**Mitotic checkpoint protein BUB3 (BUB3) in Bos taurus**

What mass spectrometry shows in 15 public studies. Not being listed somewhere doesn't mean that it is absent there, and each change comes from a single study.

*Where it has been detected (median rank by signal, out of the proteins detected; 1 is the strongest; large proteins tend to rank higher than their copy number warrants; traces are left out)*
- soft palate epithelial cells (Bos taurus with Foot-and-mouth disease virus) [rank 480 of 2400 (1 study)]
- peripheral blood lymphocytes [rank 440 of 1900 (1 study)]
- submandibular gland [rank 570 of 3100 (1 study)]
- myoblasts [rank 720 of 4800 (1 study)]
- blastocyst [rank 800 of 2200 (2 studies, 590 to 1000)]
- anterior pituitary [rank 1100 of 3800 (1 study)]
- MDBK cells (Bos taurus with Caprine alphaherpesvirus 1) [rank 1300 of 3100 (1 study)]
- MDBK cells [rank 1300 of 3100 (1 study)]
- rumen epithelium [rank 1400 of 3000 (1 study)]
- arcuate nucleus [rank 1700 of 4300 (1 study)]
- kidney [rank 1900 of 5200 (1 study)]
- testis [rank 1800 of 4400 (1 study)]
- cumulus cells [rank 1300 of 2100 (1 study)]
- granulosa cells [rank 2300 of 4100 (1 study)]

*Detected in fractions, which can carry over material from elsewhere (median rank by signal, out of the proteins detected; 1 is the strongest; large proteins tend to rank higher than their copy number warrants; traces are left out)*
- endometrium, decellularized extracellular matrix [rank 71 of 1900 (1 study)]
- oviduct, decellularized extracellular matrix [rank 120 of 2500 (1 study)]
- ovarian cortex, decellularized extracellular matrix [rank 110 of 1900 (1 study)]
- ovarian medulla, decellularized extracellular matrix [rank 140 of 2200 (1 study)]

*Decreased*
- primary bovine myoblast lines derived from skeletal muscle and expanded in culture; conventional differentiation medium vs undifferentiated myoblasts in myoblast medium: 2.1x (n=2)